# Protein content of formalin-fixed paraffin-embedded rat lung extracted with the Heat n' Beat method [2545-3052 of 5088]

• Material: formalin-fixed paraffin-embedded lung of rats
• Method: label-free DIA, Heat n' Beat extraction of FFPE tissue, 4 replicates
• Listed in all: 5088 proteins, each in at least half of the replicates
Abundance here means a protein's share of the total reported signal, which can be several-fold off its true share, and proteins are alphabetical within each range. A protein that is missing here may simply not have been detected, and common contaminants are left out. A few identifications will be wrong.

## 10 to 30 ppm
AABR07021465.2; Ig-like domain-containing protein (AABR07061001.1); AP2-associated protein kinase 1 (Aak1); ATP-binding cassette sub-family D member 3 (Abcd3); Actin-binding LIM protein 1 (Ablim1); Peroxisomal acyl-coenzyme A oxidase 1 (Acox1); Acid phosphatase 6, lysophosphatidic (Acp6); Acetyl-coenzyme A synthetase (Acss1); Activin receptor type-1-like (Acvrl1); Beta-adducin (Add2); ADP-dependent glucokinase (Adpgk); ADP-ribosylhydrolase ARH1 (Adprh); Adenylosuccinate synthetase isozyme 1 (Adss1); Alkyldihydroxyacetonephosphate synthase, peroxisomal (Agps); Aida; Aldehyde dehydrogenase (Aldh3b1); Alpha-1,3/1,6-mannosyltransferase ALG2 (Alg2); N-acetylglucosamine-6-phosphate deacetylase (Amdhd2); Aminomethyltransferase (Amt); Ankyrin repeat and FYVE domain containing 1 (Ankfy1); Ankyrin repeat domain-containing protein 17 (Ankrd17); AP-1 complex subunit mu-2 (Ap1m2); Ap1s1; AP-3 complex subunit mu-1 (Ap3m1).
Adaptor related protein complex 3 subunit sigma 1 (Ap3s1); Apool; Brefeldin A-inhibited guanine nucleotide-exchange protein 2 (Arfgef2); Rho GTPase activating protein 31 (Arhgap31); Rho guanine nucleotide exchange factor 15 (Arhgef15); ADP-ribosylation factor-like protein 2 (Arl2); Armadillo repeat-containing protein 1 (Armc1); Arylsulfatase B (Arsb); Anti-silencing function 1A histone chaperone (Asf1a); Acetylserotonin O-methyltransferase-like (Asmtl); Isoaspartyl peptidase/L-asparaginase (Asrgl1); Outer mitochondrial transmembrane helix translocase (Atad1); Arginyl-tRNA--protein transferase 1 (Ate1); Atlastin-1 (Atl1); Atlastin GTPase 2 (Atl2); V-type proton ATPase subunit D (Atp6v1d); V-type proton ATPase subunit F (Atp6v1f); Atp6v1h; Atp8a1; Ataxin 2-like (Atxn2l); BAG family molecular chaperone regulator 5 (Bag5); Pre-mRNA-splicing factor SPF27 (Bcas2); BCAS3 microtubule associated cell migration factor (Bcas3); Branched-chain alpha-ketoacid dehydrogenase kinase (Bckdk).
BICD cargo adaptor 2 (Bicd2); Biogenesis of lysosome-related organelles complex 1 subunit 6 (Bloc1s6); Biotinidase (Btd); Complement C2 (C2); Complement C5 (C5); Complement C8 alpha chain (C8a); Complement component C8 beta chain (C8b); Calcium/calmodulin-dependent protein kinase II alpha (Camk2a); E3 ubiquitin-protein ligase CBL (Cbl); Coiled-coil domain-containing protein 141 (Ccdc141); Coiled-coil domain-containing protein 43 (Ccdc43); Coiled-coil domain containing 9 (Ccdc9); Cyclin Y (Ccny); Monocyte differentiation antigen CD14 (Cd14); Cell division cycle 34, ubiqiutin conjugating enzyme (Cdc34); non-specific serine/threonine protein kinase (Cdc42bpg); Cyclin-dependent kinase 7 (Cdk7); Cyclin-dependent kinase inhibitor 1B (Cdkn1b); Ceramide transfer protein (Cert1); Cilia and flagella associated protein 20 (Cfap20); Craniofacial development protein 1 (Cfdp1); Cingulin-like 1 (Cgnl1); Cherp; Charged multivesicular body protein 3 (Chmp3).
Calcineurin B homologous protein 1 (Chp1); Chromatin target of PRMT1-like 1 (Chtopl1); C-type lectin domain family 14 member A (Clec14a); CAP-Gly domain-containing linker protein 2 (Clip2); Methylosome subunit pICln (Clns1a); Protein canopy homolog 3 (Cnpy3); Bifunctional coenzyme A synthase (Coasy); COMM domain-containing protein 3 (Commd3); COMM domain containing 9 (Commd9); Coatomer subunit gamma (Copg2); Cytochrome c oxidase subunit 7A2, mitochondrial (Cox7a2); Cleavage and polyadenylation specific factor 3 (Cpsf3); Complement component receptor 1-like protein (Cr1l); Protein disulfide isomerase Creld2 (Creld2); Casein kinase I isoform delta (Csnk1d); Cleavage stimulation factor subunit 2, tau variant (Cstf2t); C-terminal-binding protein 2 (Ctbp2); Transcriptional repressor CTCF (Ctcf); RNA polymerase II subunit A C-terminal domain phosphatase (Ctdp1); Procathepsin L (Ctsl); Cullin 2 (Cul2); Coxsackievirus and adenovirus receptor homolog (Cxadr); Disheveled-associated activator of morphogenesis 1 (Daam1); Doublecortin-like kinase 1 (Dclk1).
Dynactin subunit 4 (Dctn4); ATP-dependent RNA helicase DDX42 (Ddx42); Density-regulated protein (Denr); Pre-mRNA-splicing factor ATP-dependent RNA helicase DHX16 (Dhx16); Dimethylglycine dehydrogenase, mitochondrial (Dmgdh); Dynein, axonemal, assembly factor 5 (Dnaaf5); DnaJ heat shock protein family (Hsp40) member B1 (Dnajb1); Dnajc11; DnaJ heat shock protein family (Hsp40) member C13 (Dnajc13); DnaJ homolog subfamily C member 7 (Dnajc7); DnaJ heat shock protein family (Hsp40) member C9 (Dnajc9); Dipeptidase 2 (Dpep2); Double PHD fingers 2 (Dpf2); Drg1; Eef1e1; Translation initiation factor eIF2B subunit epsilon (Eif2b5); Eukaryotic translation initiation factor 2 subunit 3, Y-linked (Eif2s3y); Engulfment and cell motility 1 (Elmo1); Engulfment and cell motility 2 (Elmo2); Elongator complex protein 2 (Elp2); ER membrane protein complex subunit 2 (Emc2); Protein enabled homolog (Enah); Engase; Enolase-phosphatase E1 (Enoph1).
Ectonucleotide pyrophosphatase/phosphodiesterase family member 1 (Enpp1); ENSRNOG00000065048; Transcription and mRNA export factor ENY2 (Eny2); Band 4.1-like protein 5 (Epb41l5); Mammalian ependymin-related protein 1 (Epdr1); Bifunctional epoxide hydrolase 2 (Ephx2); Epsin-1 (Epn1); Enhancer trap locus 4 (Etl4); Envoplakin (Evpl); Exocyst complex component 1 (Exoc1); Exocyst complex component 6 (Exoc6); Exocyst complex component 8 (Exoc8); Exosc10; Exosome complex component RRP41 (Exosc4); Exosome complex component MTR3 (Exosc6); Coagulation factor XII (F12); Oxaloacetate tautomerase FAHD1, mitochondrial (Fahd1); Protein FAM136A (Fam136a); Protein FAM234A (Fam234a); Fam241b; FAT atypical cadherin 1 (Fat1); Adrenodoxin, mitochondrial (Fdx1); Flap endonuclease 1 (Fen1); Fibroblast growth factor 1 (Fgf1).
Four and a half LIM domains protein 3 (Fhl3); Peptidyl-prolyl cis-trans isomerase FKBP8 (Fkbp8); Peptidyl-prolyl cis-trans isomerase FKBP9 (Fkbp9); Leucine-rich repeat transmembrane protein FLRT3 (Flrt3); Choline/ethanolamine transporter FLVCR2 (Flvcr2); Fragile X messenger ribonucleoprotein 1 (Fmr1); protein-ribulosamine 3-kinase (Fn3krp); Formin-binding protein 1 (Fnbp1); Formin-binding protein 1-like (Fnbp1l); Glutamate carboxypeptidase 2 (Folh1); FERM domain-containing protein 8 (Frmd8); Ferritin (Ftl1l2); Tissue alpha-L-fucosidase (Fuca1); FMR1 autosomal homolog 2 (Fxr2); G3bp2; Polypeptide N-acetylgalactosaminyltransferase (Galnt2); Galactose-1-phosphate uridylyltransferase (Galt); Glycine amidinotransferase, mitochondrial (Gatm); Glucosylceramidase (Gba1); Golgi brefeldin A resistant guanine nucleotide exchange factor 1 (Gbf1); Glutamate--cysteine ligase catalytic subunit (Gclc); Glycerophosphodiester phosphodiesterase 1 (Gde1); Sad1 and UNC84 domain containing 1 (Get4); Elongation factor G, mitochondrial (Gfm1).
Glutamine--fructose-6-phosphate aminotransferase [isomerizing] 1 (Gfpt1); Gga1; ARF GTPase-activating protein GIT2 (Git2); G kinase-anchoring protein 1 (Gkap1); Glycosylated lysosomal membrane protein (Glmp); Cytokine-like nuclear factor N-PAC (Glyr1); GDP-mannose 4,6 dehydratase (Gmds); GMP reductase (Gmpr2); Guanine nucleotide-binding protein-like 1 (Gnl1); Glucosamine-6-phosphate isomerase (Gnpda1); Golgin subfamily A member 2 (Golga2); Golga3-ps1; Golgin subfamily A member 4 (Golga4); Golgin subfamily A member 5 (Golga5); Golgin B1 (Golgb1); Golgi reassembly-stacking protein 1 (Gorasp1); Phosphatidylinositol-glycan-specific phospholipase D (Gpld1); GRIP1-associated protein 1 (Gripap1); Glycogen synthase kinase-3 alpha (Gsk3a); Glutathione S-transferase omega-2 (Gsto2); General transcription factor II-I (Gtf2i); Gtpbp4; Granzyme A (Gzma); HBS1-like protein (Hbs1l).
Histone deacetylase 2 (Hdac2); 5'-deoxynucleotidase HDDC2 (Hddc2); Heme-binding protein 1 (Hebp1); E3 ubiquitin-protein ligase HECTD3 (Hectd3); Adenosine 5'-monophosphoramidase HINT3 (Hint3); Huntingtin interacting protein 1 related (Hip1r); Porphobilinogen deaminase (Hmbs); High mobility group box 3 like 1 (Hmgb3); Histidine-rich glycoprotein (Hrgl1); Estradiol 17-beta-dehydrogenase 11 (Hsd17b11); (3R)-3-hydroxyacyl-CoA dehydrogenase (Hsd17b8); Hydroxysteroid dehydrogenase-like protein 2 (Hsdl2); Heat shock protein 90 alpha family class A member 1, pseudogene 16 (Hsp90aa1-ps16); Hsp70-binding protein 1 (Hspbp1); 60 kDa heat shock protein, mitochondrial (Hspd1l1); Hydroxylysine kinase (Hykk); Isoleucine--tRNA ligase, mitochondrial (Iars2); Interleukin-33 (Il33); Inositol polyphosphate-5-phosphatase A (Inpp5a); Importin 4 (Ipo4); IQ motif containing GTPase activating protein 2 (Iqgap2); Integrin beta (Itgb5); Inositol 1,4,5-trisphosphate receptor (Itpr1); Protein IWS1 homolog (Iws1).
Jak1; Jupiter microtubule associated homolog 2 like 1 (Jpt2l1); KN motif and ankyrin repeat domains 4 (Kank4); Vascular endothelial growth factor receptor 2 (Kdr); Plasma kallikrein (Klkb1); LanC-like protein 2 (Lancl2); La-related protein 7 (Larp7); Hormone-sensitive lipase (Lipe); Lethal(2) giant larvae protein homolog 1 (Llgl1); Leucyl-cystinyl aminopeptidase (Lnpep); Lysophospholipid acyltransferase 5 (Lpcat3); Low-density lipoprotein receptor-related protein 2 (Lrp2); Alpha-2-macroglobulin receptor-associated protein (Lrpap1); LRR binding FLII interacting protein 1 (Lrrfip1); Leucine-rich repeat flightless-interacting protein 2 (Lrrfip2); LSM2 homolog, U6 small nuclear RNA and mRNA degradation associated (Lsm2); Lanosterol synthase (Lss); Latent-transforming growth factor beta-binding protein 1 (Ltbp1); Latent-transforming growth factor beta-binding protein 2 (Ltbp2); LYR motif containing 4 (Lyrm4); Mono-ADP ribosylhydrolase 1 (Macrod1); Protein maelstrom homolog (Mael); Alpha-mannosidase (Man2b1); MAPK-interacting and spindle-stabilizing protein-like (Mapk1ip1l).
Microtubule-associated protein RP/EB family member 2 (Mapre2); Microtubule-associated protein RP/EB family member 3 (Mapre3); non-specific serine/threonine protein kinase (Mark2); Methyl-CpG binding domain protein 2 (Mbd2); Mapk-regulated corepressor-interacting protein 1 (Mcrip1); Malignant T-cell-amplified sequence 1 (Mcts1); Maltase-glucoamylase 2 (Mgam); MIA SH3 domain ER export factor 3 (Mia3); Mlf1; MMS19 nucleotide excision repair protein (Mms19); Methylmalonyl-CoA mutase, mitochondrial (Mmut); MOB kinase activator 1A (Mob1a); MOB kinase activator 2 (Mob2); Mannose-6-phosphate isomerase (Mpi); Macrophage mannose receptor 1 (Mrc1); Large ribosomal subunit protein uL22m (Mrpl22); Large ribosomal subunit protein mL38 (Mrpl38); Large ribosomal subunit protein mL45 (Mrpl45); Mtfr2; Monofunctional C1-tetrahydrofolate synthase, mitochondrial (Mthfd1l); 5-formyltetrahydrofolate cyclo-ligase (Mthfs); Mtmr9; Serine/threonine-protein kinase mTOR (Mtor); Metaxin 2 (Mtx2).
Diphosphomevalonate decarboxylase (Mvd); Myb-binding protein 1A (Mybbp1a); Myosin light chain 6B like 1 (Myl6bl1); Myosin Vb (Myo5b); N-acetylated-alpha-linked acidic dipeptidase 2 (Naalad2); arylamine N-acetyltransferase (Nat2); NBAS subunit of NRZ tethering complex (Nbas); Neutral cholesterol ester hydrolase 1 (Nceh1); Nuclear receptor coactivator 5 (Ncoa5); Nuclear distribution protein nudE-like 1 (Ndel1); NADH dehydrogenase [ubiquinone] 1 alpha subcomplex subunit 6 (Ndufa6); NADH dehydrogenase [ubiquinone] 1 alpha subcomplex subunit 7 (Ndufa7); NADH dehydrogenase [ubiquinone] 1 alpha subcomplex subunit 9, mitochondrial (Ndufa9); NADH dehydrogenase [ubiquinone] 1 beta subcomplex subunit 5, mitochondrial (Ndufb5); NADH dehydrogenase [ubiquinone] 1 beta subcomplex subunit 6 (Ndufb6); NADH dehydrogenase [ubiquinone] 1 beta subcomplex subunit 9 (Ndufb9); Ndufs6l1; NADH dehydrogenase [ubiquinone] iron-sulfur protein 8, mitochondrial (Ndufs8); Adaptin ear-binding coat-associated protein 2 (Necap2); E3 ubiquitin-protein ligase NEDD4-like (Nedd4l); Serine/threonine-protein kinase Nek9 (Nek9); Nuclear factor NF-kappa-B p105 subunit (Nfkb1); Peptide-N(4)-(N-acetyl-beta-glucosaminyl)asparagine amidase (Ngly1); Nhlrc3.
Nischarin (Nisch); Nucleolar protein 7 (Nol7); Nucleolar and coiled-body phosphoprotein 1 (Nolc1); NOVA alternative splicing regulator 2 (Nova2); Glucocorticoid receptor (Nr3c1); Neuropilin-1 (Nrp1); 5'-nucleotidase, cytosolic IB (Nt5c1b); 7-methylguanosine phosphate-specific 5'-nucleotidase (Nt5c3b); N-terminal Xaa-Pro-Lys N-methyltransferase 1 (Ntmt1); Nucleoside-triphosphatase, cancer-related (Ntpcr); Bis(5'-nucleosyl)-tetraphosphatase [asymmetrical] (Nudt2); Diphosphoinositol polyphosphate phosphohydrolase 1 (Nudt3); Nucleoporin 133 (Nup133); Nuclear pore complex protein Nup153 (Nup153); Nuclear pore membrane glycoprotein 210 (Nup210); Nuclear pore glycoprotein p62 (Nup62); Nucleoredoxin (Nxn); Occludin (Ocln); Opioid growth factor receptor (Ogfr); Ogt; Dynamin-like GTPase OPA1, mitochondrial (Opa1); Oxysterol-binding protein (Osbpl8); Oxidation resistance protein 1 (Oxr1); procollagen-proline 4-dioxygenase (P4ha2).
Platelet-activating factor acetylhydrolase IB subunit alpha1 (Pafah1b3); 4'-phosphopantetheine phosphatase (Pank4); Polysaccharide biosynthesis domain containing 1 (Pbdc1); Propionyl-CoA carboxylase beta chain, mitochondrial (Pccb); Pcolce protein (Pcolce); Ethanolamine-phosphate cytidylyltransferase (Pcyt2); Programmed cell death 2-like (Pdcd2l); Retinal rod rhodopsin-sensitive cGMP 3',5'-cyclic phosphodiesterase subunit delta (Pde6d); [Pyruvate dehydrogenase (acetyl-transferring)] kinase isozyme 2, mitochondrial (Pdk2); [Pyruvate dehydrogenase [acetyl-transferring]]-phosphatase 1, mitochondrial (Pdp1); [Pyruvate dehydrogenase [acetyl-transferring]]-phosphatase 2, mitochondrial (Pdp2); Chronophin (Pdxp); Proline-, glutamic acid- and leucine-rich protein 1 (Pelp1); Serine/threonine-protein phosphatase PGAM5, mitochondrial (Pgam5); Protein-glucosylgalactosylhydroxylysine glucosidase (Pgghg); Phosphatase and actin regulator 4 (Phactr4); Pleckstrin homology-like domain, family B, member 2 (Phldb2); Protein inhibitor of activated STAT, 2 (Pias2); 5'-3' exonuclease PLD3 (Pld3); Phospholipid scramblase 3 (Plscr3); Mitochondrial-processing peptidase subunit alpha (Pmpca); Polymerase delta-interacting protein 2 (Poldip2); inorganic diphosphatase (Ppa1); Ppa2.
PTPRF interacting protein alpha 1 (Ppfia1); Peptidyl-prolyl cis-trans isomerase G (Ppig); Ppih; Peptidyl-prolyl cis-trans isomerase-like 3 (Ppil3); Protein phosphatase methylesterase 1 (Ppme1); Serine/threonine-protein phosphatase 2A 56 kDa regulatory subunit (Ppp2r5d); Serine/threonine-protein phosphatase 2B catalytic subunit beta isoform (Ppp3cb); Prcp; Guanine nucleotide-exchange factor SEC12 (Preb); 5'-AMP-activated protein kinase catalytic subunit alpha-1 (Prkaa1); Protein kinase C delta type (Prkcd); Protein arginine N-methyltransferase 5 (Prmt5); Prominin 1 (Prom1); Prpf31; Protein PRRC2A (Prrc2a); Phosphoserine aminotransferase (Psat1); PC4 and SFRS1-interacting protein (Psip1); Protein tyrosine phosphatase type IVA 2 (Ptp4a2); Tyrosine-protein phosphatase non-receptor type 23 (Ptpn23); Receptor-type tyrosine-protein phosphatase alpha (Ptpra); Receptor-type tyrosine-protein phosphatase F (Ptprf); peptidyl-tRNA hydrolase (Ptrhd1); PYM homolog 1, exon junction complex associated factor (Pym1); Ras-related protein Rab-23 (Rab23).
Ras-related protein Rab-7L1 (Rab29); Rab3 GTPase-activating protein catalytic subunit (Rab3gap1); Ras-related protein Rab-4B (Rab4b); Ras-related protein Rab-9A (Rab9a); Rab GTPase-activating protein 1 (Rabgap1); RAB GTPase activating protein 1-like (Rabgap1l); Geranylgeranyl transferase type-2 subunit beta (Rabggtb); mRNA export factor (Rae1); E3 SUMO-protein ligase RanBP2 (Ranbp2); RAN binding protein 3 (Ranbp3); Rap1 GTPase-GDP dissociation stimulator 1 (Rap1gds1); Ribonucleoprotein PTB-binding 1 (Raver1); Retinoblastoma-binding protein 5 (Rbbp5); RNA-binding protein 12 (Rbm12); cullin-RING-type E3 NEDD8 transferase (Rbx1); NADP-retinol dehydrogenase (Rdh11); RAB11-binding protein RELCH (Relch); N-acylglucosamine 2-epimerase (Renbp); All-trans-retinol 13,14-reductase (Retsat); Regulator of G-protein signaling 12 (Rgs12); GTP-binding protein Rheb (Rheb); Rho-related GTP-binding protein RhoB (Rhob); Mitochondrial Rho GTPase (Rhot1); Regulator of microtubule dynamics protein 2 (Rmdn2).
Regulator of microtubule dynamics protein 3 (Rmdn3); BPTF-associated chromatin complex component 1 (Rnasek); mRNA cap guanine-N(7) methyltransferase (Rnmt); Ribosomal protein S6 kinase (Rps6ka4); Rrp9; Reticulon (Rtn3); RUN and FYVE domain containing 3 (Rufy3); S100a16; Secretory carrier-associated membrane protein 1 (Scamp1); Sec1 family domain-containing protein 1 (Scfd1); Scm polycomb group protein like 2 (Scml2); Secernin-2 (Scrn2); Secernin 3 (Scrn3); Syntenin-1 (Sdcbp); Signal peptidase complex catalytic subunit SEC11A (Sec11a); Protein transport protein Sec61 subunit alpha isoform 1 (Sec61a1); Septin6; Heparin cofactor 2 (Serpind1); Histone-lysine N-methyltransferase SETD7 (Setd7); Swi5-dependent recombination DNA repair protein 1 homolog (Sfr1); Sideroflexin-1 (Sfxn1); SH3 domain-binding protein 4 (Sh3bp4); SH3 domain-containing kinase-binding protein 1 (Sh3kbp1); Tyrosine-protein phosphatase non-receptor type substrate 1 (Sirpa).
SKI3 subunit of superkiller complex (Skic3); Superkiller complex protein 8 (Skic8); SLAIN motif family, member 2 (Slain2); Solute carrier family 12 member 9 (Slc12a9); Mitochondrial 2-oxoglutarate/malate carrier protein (Slc25a11); Solute carrier family 25 member 12 (Slc25a12); long-chain-fatty-acid--CoA ligase (Slc27a1); Synaptosomal-associated protein 29 (Snap29); U5 small nuclear ribonucleoprotein 40 kDa protein (Snrnp40); SNW domain-containing protein 1 (Snw1); Sorting nexin-17 (Snx17); Sorting nexin 9 (Snx9); Spartin (Spart); Sarcalumenin (Srl); Signal transducing adaptor molecule (Stam); Signal transducing adapter molecule 2 (Stam2); Serine/threonine kinase 4 (Stk4); Striatin-3 (Strn3); Striatin 4 (Strn4); Dolichyl-diphosphooligosaccharide--protein glycosyltransferase subunit STT3B (Stt3b); Syntaxin-18 (Stx18); Syntaxin 4 (Stx4); Syntaxin-6 (Stx6); Syntaxin binding protein 3 (Stxbp3).
Sad1 and UNC84 domain containing 1 (Sun1); Supt16h; Transcription elongation factor SPT5 (Supt5h); Surf1; Switching B-cell complex subunit SWAP70 (Swap70); Synaptopodin-2 (Synpo2); Serine/threonine-protein kinase TAO3 (Taok3); Tbc1d17; Tubulin folding cofactor C (Tbcc); Transducin beta-like protein 2 (Tbl2); Tudor domain-containing protein 7 (Tdrd7); Tex264; Thioesterase superfamily member 5 (Them5); Metalloproteinase inhibitor 3 (Timp3); TIP41-like protein (Tiprl); Triokinase/FMN cyclase (Tkfc); Talin 2 (Tln2); Transmembrane 9 superfamily member (Tm9sf3); Tmem119; Transmembrane protein 256 (Tmem256); Transmembrane protein with metallophosphoesterase domain (Tmppe); Mitochondrial import receptor subunit TOM70 (Tomm70); Tumor necrosis factor receptor type 1-associated DEATH domain protein (Tradd); Triggering receptor expressed on myeloid cells-like 1 (Treml1).
E3 ubiquitin/ISG15 ligase TRIM25 (Trim25); Trip6; tRNA (guanine(26)-N(2))-dimethyltransferase (Trmt1); Translin-associated protein X (Tsnax); Tspan9; non-specific serine/threonine protein kinase (Ttbk1); Tetratricopeptide repeat protein 1 (Ttc1); Tubulin beta-2B chain (Tubb2b); U2 snRNP-associated SURP domain containing (U2surp); UDP-N-acetylglucosamine pyrophosphorylase 1 (Uap1); UDP-N-acetylhexosamine pyrophosphorylase-like protein 1 (Uap1l1); Ubiquitin-like modifier activating enzyme 7 (Uba7); Ubiquitin-conjugating enzyme E2 Z (Ube2z); Ubiquitin-protein ligase E3A (Ube3a); Ubiquitin-protein ligase E3C (Ube3c); Ubiquitin family domain containing 1 (Ubfd1); Ubiquilin 2 (Ubqln2); Nucleolar transcription factor 1 (Ubtf); UBX domain-containing protein 4 (Ubxn4); UBX domain-containing protein 7 (Ubxn7); Cytochrome b-c1 complex subunit 8 (Uqcrq); Ubiquitin carboxyl-terminal hydrolase 10 (Usp10); Ubiquitin carboxyl-terminal hydrolase 39 (Usp39); Ubiquitin carboxyl-terminal hydrolase 47 (Usp47).
ubiquitinyl hydrolase 1 (Usp9y); UV radiation resistance associated (Uvrag); Vesicle-associated membrane protein-associated protein A (Vapa); Vacuolar protein sorting-associated protein 11 homolog (Vps11); Vacuolar protein sorting 13 homolog A (Vps13a); Vacuolar protein sorting-associated protein 16 homolog (Vps16); Vacuolar protein sorting-associated protein 18 homolog (Vps18); VPS26 endosomal protein sorting factor C (Vps26c); Vacuolar protein sorting-associated protein 28 homolog (Vps28); Vacuolar protein-sorting-associated protein 36 (Vps36); VPS37C subunit of ESCRT-I (Vps37c); Vacuolar protein sorting-associated protein 45 (Vps45); Visinin-like protein 1 (Vsnl1); von Willebrand factor A domain-containing protein 1 (Vwa1); von Willebrand factor A domain-containing protein 8 (Vwa8); WASH complex subunit 2C (Washc2c); WASH complex subunit 4 (Washc4); WW domain-binding protein 11 (Wbp11); WD repeat domain 13 (Wdr13); WD repeat-containing protein 37 (Wdr37); WD repeat-containing protein 5 (Wdr5); Protein archease (Zbtb8os); Zinc finger CCCH-type containing 7B (Zc3h7b); Zinc finger CCCH-type antiviral protein 1 (Zc3hav1).
Zcchc8; Zinc finger protein 512 (Zfp512); Zinc ribbon domain containing 2 (Znrd2); Centromere/kinetochore protein zw10 homolog (Zw10).